== proca, protein C (inactivator of coagulation factors Va and VIIIa), a, Danio rerio ==

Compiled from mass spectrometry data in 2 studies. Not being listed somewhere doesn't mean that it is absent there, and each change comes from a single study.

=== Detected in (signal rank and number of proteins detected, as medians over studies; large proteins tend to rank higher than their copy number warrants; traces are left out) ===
* atrium	no. 2600 of 5300 (1 study)
* ventricle	no. 2900 of 5000 (1 study)
* sperm	no. 3000 of 4700 (1 study)